5570060 – Uncharacterized protein, Aedes aegypti

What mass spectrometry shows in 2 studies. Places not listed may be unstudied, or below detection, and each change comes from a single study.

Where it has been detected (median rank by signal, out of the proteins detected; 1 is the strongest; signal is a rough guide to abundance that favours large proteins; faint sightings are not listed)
- Aag-2 cells (Aedes aegypti with Chikungunya virus) — rank 610 of 1300 (1 study)
- Aag-2 cells — rank 710 of 1400 (1 study)
- testis (Aedes aegypti with Wolbachia pipientis) — rank 1200 of 2400 (1 study)

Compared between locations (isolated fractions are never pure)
- Aedes aegypti; early embryo vs testis: quantified only in testis (n=3)